CNTNAP2 BioID proximity labelling in cultured mouse cortical neurons

Cultured mouse cortical neurons expressed CNTNAP2 (Caspr2) fused to the biotin ligase BioID, which tags nearby proteins with biotin. Tagged proteins were purified with streptavidin and compared with a luciferase–BioID control that reports nonspecific labelling. Caspr2 is a neurexin-family adhesion protein that organizes voltage-gated potassium channels at axonal juxtaparanodes and is a well-known autism risk gene.

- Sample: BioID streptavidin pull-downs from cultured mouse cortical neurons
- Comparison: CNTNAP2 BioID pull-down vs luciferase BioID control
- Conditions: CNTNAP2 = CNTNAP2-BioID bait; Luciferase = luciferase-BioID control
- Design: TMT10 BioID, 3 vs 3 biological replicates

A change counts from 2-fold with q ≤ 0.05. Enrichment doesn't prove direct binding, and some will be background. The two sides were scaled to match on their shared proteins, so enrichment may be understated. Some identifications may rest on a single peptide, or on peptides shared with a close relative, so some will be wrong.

Of 1379 proteins compared, 10 were enriched.

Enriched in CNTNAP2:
gene_name	accession	fold_change
Cntnap2	Q9CPW0	6-fold
Epb41l3	Q9WV92	3.1-fold
Epb41l1	Q9Z2H5	3-fold
Cndp2	Q9D1A2	3-fold
Pcdha4	O88689	2.8-fold
Kcna1	P16388	2.4-fold
Kcnd2	Q9Z0V2	2.3-fold
Kcnab2	P62482	2.3-fold
Basp1	Q91XV3	2.1-fold
Epb41	P48193	2-fold

Besides the bait itself, the enriched proteins include members of the textbook Caspr2 complex: protein 4.1 family members (Epb41l3, Epb41l1, Epb41), which bind its cytoplasmic tail, and Kv1 channel subunits Kcna1 and Kcnab2.